## PF3D7_0830500 – Sporozoite and liver stage tryptophan-rich protein, putative in Plasmodium falciparum [Q8IBD1]

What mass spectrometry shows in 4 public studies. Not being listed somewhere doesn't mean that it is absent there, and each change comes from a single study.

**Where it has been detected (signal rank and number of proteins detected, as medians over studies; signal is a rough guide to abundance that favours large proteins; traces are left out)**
* asexual blood stage (Plasmodium falciparum with Homo sapiens) [no. 400 of 5900 (1 study)]
* gametocytes [no. 730 of 4300 (1 study)]
* cultured cells [no. 860 of 3800 (2 studies, 370 to 1400)]
* cultured cells (Plasmodium falciparum with Homo sapiens) [no. 880 of 2500 (1 study)]